AT5g24690/MXC17_8 (MXC17.8) in Arabidopsis thaliana

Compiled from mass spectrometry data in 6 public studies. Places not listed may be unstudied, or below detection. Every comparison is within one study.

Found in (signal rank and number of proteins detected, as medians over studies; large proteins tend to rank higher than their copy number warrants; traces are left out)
whole plant [#3400 of 10000 (1 study)]
mature pollen [#2100 of 3700 (1 study)]
seed [#4500 of 7800 (1 study)]

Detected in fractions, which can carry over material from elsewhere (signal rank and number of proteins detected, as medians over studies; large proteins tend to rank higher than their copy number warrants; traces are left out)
inflorescence, nuclei-enriched extract [#740 of 3200 (1 study)]
seed, polysomes [#1800 of 6400 (1 study)]

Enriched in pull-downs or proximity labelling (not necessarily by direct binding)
streptavidin pull-downs from roots of Arabidopsis thaliana seedlings fed biotin | CASP1-TurboID vs cytosolic TurboID | 9.3x (n=3)
streptavidin pull-downs from roots of Arabidopsis thaliana seedlings fed biotin | CASP1-TurboID vs plasma membrane TurboID (SYP122) | quantified only in CASP1-TurboID (n=3)